# Hordeum vulgare A0A287JL94 – Superoxide dismutase

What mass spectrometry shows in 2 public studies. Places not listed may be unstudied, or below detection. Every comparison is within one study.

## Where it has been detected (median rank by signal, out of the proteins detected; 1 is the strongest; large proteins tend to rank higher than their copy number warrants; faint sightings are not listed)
- root tip [no. 870 of 3900 (1 study)]
- root [no. 620 of 1900 (1 study)]
- shoot [no. 910 of 1800 (1 study)]

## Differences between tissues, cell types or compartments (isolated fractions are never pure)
- Hordeum vulgare; shoot vs root, untreated: 1.8-fold lower (n=3)